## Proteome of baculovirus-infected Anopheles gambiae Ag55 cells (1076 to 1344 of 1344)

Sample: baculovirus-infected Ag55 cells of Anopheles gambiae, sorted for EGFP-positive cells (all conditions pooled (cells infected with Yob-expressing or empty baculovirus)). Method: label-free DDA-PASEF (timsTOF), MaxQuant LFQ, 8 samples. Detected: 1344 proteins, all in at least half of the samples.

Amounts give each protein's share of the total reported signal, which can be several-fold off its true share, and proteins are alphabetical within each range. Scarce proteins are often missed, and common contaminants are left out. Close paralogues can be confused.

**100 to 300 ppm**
* Actn – Alpha-actinin, sarcomeric
* AGAP000321-PB
* AGAP000322-PA – Adaptin ear-binding coat-associated protein 1
* AGAP000545-PA
* AGAP000558-PB – mannosyl-oligosaccharide alpha-1,2-mannosidase
* AGAP000622-PA
* AGAP000633-PA
* AGAP000679-PA – Aminoacylase
* AGAP001021-PB – dihydropyrimidine dehydrogenase (NADP+)
* AGAP001140-PA
* AGAP001157-PA
* AGAP001264-PA – Plasma glutamate carboxypeptidase
* AGAP001519-PA – pre-mRNA-splicing helicase BRR2
* AGAP001529-PA – H/ACA ribonucleoprotein complex subunit
* AGAP001621-PB – proline synthetase co-transcribed homolog
* AGAP001711-PA – NADH dehydrogenase (ubiquinone) Fe-S protein 8
* AGAP002047-PA – atlastin
* AGAP002347-PA – N-acetylglucosamine-6-phosphate deacetylase
* AGAP002351-PA – nuclear pore complex protein Nup98-Nup96
* AGAP002502-PA – translation initiation factor 4G
* AGAP002645-PA – septin 2
* AGAP002800-PA – gephyrin
* AGAP003167-PA – NAD(P) transhydrogenase
* AGAP003229-PA
* AGAP003315-PA – tryptophanyl-tRNA synthetase
* AGAP003402-PA
* AGAP003405-PA – adenylosuccinate synthase
* AGAP003437-PA
* AGAP003548-PA – DNA repair/transcription protein MET18/MMS19
* AGAP004090-PA – 5-3 exoribonuclease 2
* AGAP004321-PA – peptidyl-prolyl cis-trans isomerase NIMA-interacting 1
* AGAP004464-PA
* AGAP005174-PA – nucleoporin SEH1
* AGAP005175-PB – acetyl-CoA carboxylase / biotin carboxylase
* AGAP005210-PA – translation initiation factor eIF-2B subunit gamma
* AGAP005549-PA – Pre-mRNA-splicing factor rse1
* AGAP005864-PA
* AGAP005891-PB – coronin homolog
* AGAP006651-PA – peroxisomal 3,2-trans-enoyl-CoA isomerase
* AGAP006889-PA – elongator complex protein 2
* AGAP007145-PA
* AGAP007242-PA – cleavage and polyadenylation specificity factor subunit 5
* AGAP007532-PA – vinculin
* AGAP007919-PA
* AGAP008147 – RNA-splicing ligase RtcB homolog
* AGAP008392-PA – hsp70-interacting protein
* AGAP008747-PA – RanBD1 domain-containing protein
* AGAP008769-PA – very long chain acyl-CoA dehydrogenase
* AGAP008797-PA – Immunoglobulin (CD79A) binding protein 1
* AGAP008985-PA – DnaJ homolog subfamily C member 7
* AGAP009178-PA – Reticulon 4 interacting protein 1
* AGAP009601-PA – RNA-binding protein 26
* AGAP009615-PA
* AGAP009904-PA – tRNA (adenine-N(1)-)-methyltransferase non-catalytic subunit
* AGAP009985-PA – 4-nitrophenylphosphatase
* AGAP010875-PA – Ras-related protein Rab-18
* AGAP011471-PA – large subunit GTPase 1
* AGAP011519-PA
* AGAP011966-PA – transcription termination factor 2
* AGAP012010-PA
* AGAP012068-PB – calpain, invertebrate
* AGAP012258-PB – lysophospholipid acyltransferase 5
* AGAP012514-PA – iron-regulated short-chain dehydrogenase/reductase
* AGAP012537-PA
* AGAP013167-PA – Sorting and assembly machinery component 50 homolog A
* AGAP013194-PA
* AGAP013463-PA
* AGAP028011-PA
* AGAP028730-PA – ankyrin
* Arc-p34 – Probable actin-related protein 2/3 complex subunit 2
* Arl1 – ADP-ribosylation factor-like protein 1
* CYP12F4 – cytochrome P450
* CYP305A1 – cytochrome P450
* mRpL3 – 39S ribosomal protein L3, mitochondrial
* mt:Cyt-b – Cytochrome b
* RpL7 – 60S ribosomal protein L7
* SLC25A10 – mitochondrial dicarboxylate transporter (solute carrier fami
* snRNP-U1-A – U1 small nuclear ribonucleoprotein A
* Thoc1 – THO complex subunit 1

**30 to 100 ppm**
* ABCE1 – ATP-binding cassette transporter (ABC transporter) family E mem
* AGAP000162-PA – Cystathionine beta-synthase
* AGAP000320-PB – dynein intermediate chain, cytosolic
* AGAP000454-PA
* AGAP000470 – Probable methylthioribulose-1-phosphate dehydratase
* AGAP000514-PA – Protein MAK16 homolog
* AGAP000560-PA – spastic paraplegia 7
* AGAP000723-PA – cytoplasmic dynein 1 light intermediate chain 2
* AGAP000983-PA
* AGAP001136-PA – tetratricopeptide repeat protein 35
* AGAP001149-PA – protein MAK11
* AGAP001153-PA – Polymerase delta-interacting protein 2
* AGAP001207-PA – COMM domain-containing protein 4
* AGAP001261-PA – L-caldesmon
* AGAP001279-PA – protein phosphatase 3, catalytic subunit
* AGAP001484-PA – AP-3 complex subunit mu
* AGAP001507-PA – procollagen-lysine, 2-oxoglutarate 5-dioxygenase
* AGAP001629-PA
* AGAP001686-PA – U6 snRNA-associated Sm-like protein LSm1
* AGAP001700-PA – translational activator GCN1
* AGAP001734-PA – nicastrin
* AGAP001802-PB
* AGAP001939-PA – maltase
* AGAP002020-PA – NADH dehydrogenase (ubiquinone) 1 beta subcomplex 8
* AGAP002055-PA – Beta-galactosidase
* AGAP002088-PA – U3 small nucleolar RNA-associated protein 15
* AGAP002091-PA – phosphoribosylformylglycinamidine synthase
* AGAP002175-PA – Yip1 interacting factor homolog B
* AGAP002263-PC – choline-phosphate cytidylyltransferase
* AGAP002320-PA – isochorismatase domain-containing protein
* AGAP002330-PA – 60S ribosome subunit biogenesis protein NIP7 homolog
* AGAP002335-PB – nucleolysin TIA-1/TIAR
* AGAP002530-PA – poly(ADP-ribose) glycohydrolase ARH3
* AGAP002619-PA
* AGAP002652-PB
* AGAP002752-PA – DnaJ (Hsp40) homolog, subfamily C, member 3
* AGAP002889-PA – NADH dehydrogenase (ubiquinone) 1 subcomplex unknown 2
* AGAP002954-PA – pre-mRNA-splicing factor CDC5/CEF1
* AGAP003028-PA – Ras-related protein Rab-35
* AGAP003035-PA – AP-3 complex subunit beta
* AGAP003041-PA
* AGAP003064-PA – cysteine and histidine-rich domain-containing protein
* AGAP003085-PA – splicing factor 3A
* AGAP003165-PA – Succinate-semialdehyde dehydrogenase I
* AGAP003200-PA – NipSnap homolog 2
* AGAP003439-PK
* AGAP003486-PA
* AGAP003605-PA – cullin 2
* AGAP003614-PA
* AGAP003648-PA – DNA-directed RNA polymerase II subunit RPB2
* AGAP003715-PA – cyclin G-associated kinase
* AGAP003806-PA – pseudouridine-5-phosphate glycosidase
* AGAP003874-PB – uridine kinase
* AGAP004020-PA – alpha-mannosidase II
* AGAP004065-PA – hemomucin
* AGAP004079-PA – low molecular weight phosphotyrosine protein phosphatase
* AGAP004204-PA – Ras-related protein Rab-4B
* AGAP004273-PC – Synapse-associated protein
* AGAP004301-PA – phosphatidylinositol glycan, class K
* AGAP004478-PA – ATP synthase subunit s, mitochondrial precursor
* AGAP004739-PA – H/ACA ribonucleoprotein complex subunit 4
* AGAP004801-PA
* AGAP004849-PA – DnaJ homolog subfamily C member 9
* AGAP004912-PA – ATP-dependent RNA helicase DDX5/DBP2
* AGAP004953-PA – G protein pathway suppressor 1
* AGAP005007-PA – kelch domain containing 4
* AGAP005021-PA – Transcription elongation factor SPT5
* AGAP005063-PA – RAN binding protein 9
* AGAP005202-PB – RING-box protein 1
* AGAP005221-PA – ribosomal RNA methyltransferase Nop2
* AGAP005262-PA
* AGAP005376-PA
* AGAP005406-PA – RNA exonuclease 1
* AGAP005410-PC – peptide alpha-N-acetyltransferase
* AGAP005421-PA – mitochondrial inner membrane protein OXA1L
* AGAP005545-PA
* AGAP005632-PA – gamma-soluble NSF attachment protein
* AGAP005771-PA – DnaJ homolog subfamily C member 13
* AGAP005893-PA – unconventional SNARE in the endoplasmic reticulum protein 1
* AGAP005904-PA – guanine nucleotide-binding protein G(i) subunit alpha
* AGAP005937-PA – translation initiation factor eIF-2B subunit delta
* AGAP006119-PA
* AGAP006161-PA – suppressor of G2 allele of SKP1
* AGAP006225-PA – aldehyde oxidase
* AGAP006373-PA
* AGAP006438-PA – ribosomal biogenesis protein LAS1
* AGAP006462-PA – ADP-ribosylation factor GTPase-activating protein 1
* AGAP006534-PA
* AGAP006541-PB – Transcriptional regulators containing a dna-binding hth domain and an aminotransfe
* AGAP006601-PA
* AGAP006617-PA – Armadillo repeat-containing protein 6
* AGAP006652-PA – ubiquitin carboxyl-terminal hydrolase 10
* AGAP006804-PA – ribosome-recycling factor, mitochondrial precursor
* AGAP006885-PA – pre-mRNA-processing factor 8
* AGAP006952-PA – tRNA threonylcarbamoyladenosine biosynthesis protein KAE1
* AGAP007018-PA
* AGAP007028-PA – glucosyl/glucuronosyl transferases
* AGAP007113-PA – 1-acyl-sn-glycerol-3-phosphate acyltransferase gamma
* AGAP007237-PA – Heme peroxidase 4
* AGAP007306-PA – MOB1, Mps One Binder kinase activator-like 3 (yeast)
* AGAP007422-PA – LEM domain-containing protein
* AGAP007475-PA – dehydrogenase/reductase SDR family member 4
* AGAP007780-PB – NADH dehydrogenase (ubiquinone) 1 beta subcomplex 10
* AGAP008046-PA – Protein kinase C and casein kinase substrate in neurons 2 protein
* AGAP008156-PA – COP9 signalosome complex subunit 6
* AGAP008315-PA – dolichyl-phosphate beta-glucosyltransferase
* AGAP008374 – Inosine triphosphate pyrophosphatase
* AGAP008425-PA – peptidyl-tRNA hydrolase ICT1
* AGAP008472-PA – methyltransferase-like protein 13
* AGAP008495-PA – bis(5-nucleosidyl)-tetraphosphatase
* AGAP008516-PB – nicotinate phosphoribosyltransferase
* AGAP008540-PA – phosphatidylinositol glycan, class T
* AGAP008601-PA – ATP-dependent RNA helicase DDX18/HAS1
* AGAP008632-PA – alpha-aminoadipic semialdehyde synthase
* AGAP008857-PA – COP9 signalosome complex subunit 8
* AGAP008882-PA – U3 small nucleolar RNA-associated protein MPP10
* AGAP008897-PA
* AGAP009059-PA – Glia maturation factor beta
* AGAP009080-PA – DAO domain-containing protein
* AGAP009171-PA – tRNA-dihydrouridine synthase 3
* AGAP009189-PB
* AGAP009222-PA – DNA ligase 1
* AGAP009434-PA – Valacyclovir hydrolase
* AGAP009569-PA – syntenin-1 isoform 1
* AGAP009772-PA – Protein PTCD3-like protein, mitochondrial
* AGAP009788-PA – translocation protein SEC62
* AGAP009866-PA – dolichol-phosphate mannosyltransferase
* AGAP010011-PA – Protein MEMO1
* AGAP010457-PA – thymidylate synthase
* AGAP010496-PB – splicing factor, arginine/serine-rich 1/9
* AGAP010877-PA
* AGAP010894-PA – signal recognition particle receptor subunit alpha
* AGAP010935-PA – porphobilinogen synthase
* AGAP011156-PA – importin 9
* AGAP011346-PA
* AGAP011458-PA – FK506-binding protein 6
* AGAP011532-PA – septin
* AGAP011768-PA – growth factor receptor-binding protein 2
* AGAP011830-PA – myo-inositol-1-phosphate synthase
* AGAP011887-PA – nuclear pore complex protein Nup37
* AGAP011972-PA – Epoxide hydrolase
* AGAP011975-PA – Ufm1-specific protease 2
* AGAP012044-PA – tetratricopeptide repeat protein 4
* AGAP012134-PA – HIV-1 Vpr-binding protein
* AGAP012185-PA – erythrocyte membrane protein band 4.1
* AGAP012228-PA – NGG1 interacting factor 3-like protein
* AGAP012289-PA
* AGAP012339-PA – Translocase of outer mitochondrial membrane 20 homolog
* AGAP012373-PA – Poly(A)+ RNA export protein
* AGAP012398-PA – COP9 complex subunit 7a
* AGAP012731-PA – COMPASS component SWD3
* AGAP012996-PA – juvenile hormone-inducible protein
* AGAP013136-PA
* AGAP013440-PA – SRA stem-loop-interacting RNA-binding protein, mitochondrial
* AGAP028567-PA
* AGAP029473-PA
* AGAP029522-PA
* AGAP029534-PA
* AGAP029592-PA
* AGAP029621-PA – Tetraspanin
* AGAP029662-PA
* AGAP029688-PA
* AGAP029908-PA
* Ciao1 – Probable cytosolic iron-sulfur protein assembly protein Ciao1
* COE09916 – carboxylesterase
* Cry1 – Cryptochrome-1
* Ctl1 – Choline transporter-like 1
* mRpL39 – 39S ribosomal protein L39, mitochondrial
* mRpL4 – 39S ribosomal protein L4, mitochondrial
* mRpS22 – 28S ribosomal protein S22, mitochondrial
* mRpS26 – 28S ribosomal protein S26, mitochondrial
* mRpS31 – 28S ribosomal protein S31, mitochondrial
* mRpS35 – 28S ribosomal protein S35, mitochondrial
* Nmt – N-myristoyl transferase
* Pfk – ATP-dependent 6-phosphofructokinase
* psidin – Phagocyte signaling-impaired protein
* RpL21 – 60S ribosomal protein L21
* RpL37a – 60S ribosomal protein L37a
* RpL4 – 60S ribosomal protein L4
* SCRC1 – Class C Scavenger Receptor (Sushi/SCR/CCP and Somatomedin B doma
* SCRPQ2 – Class B Scavenger Receptor (CD36 domain).
* Seleno – 15 kDa selenoprotein
* Thoc2 – THO complex subunit 2
* Thoc6 – THO complex subunit 6
* Vps13 – vacuolar protein sorting 13

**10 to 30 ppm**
* AGAP003676-PA – DNA repair protein RAD50
* AGAP003700-PA – methionyl aminopeptidase
* AGAP004194-PA – dynactin 1
* AGAP010005-PA – Uncharacterized protein KIAA2013-like protein
* AGAP011337-PA